Large ribosomal subunit protein uL14 (rpl14), Methanococcus maripaludis

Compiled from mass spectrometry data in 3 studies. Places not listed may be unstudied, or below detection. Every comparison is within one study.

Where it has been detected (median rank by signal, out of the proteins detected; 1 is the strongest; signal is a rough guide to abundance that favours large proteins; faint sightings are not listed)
cultured cells (Methanococcus maripaludis with Desulfovibrio vulgaris) [rank 200 of 3000 (1 study)]
cultured cells [rank 250 of 730 (3 studies, 41 to 270)]

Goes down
HR2 coculture sample 1000 vs ancestral coculture — syntrophic coculture of Methanococcus maripaludis and Desulfovibrio vulgaris — 1.6-fold (n=5)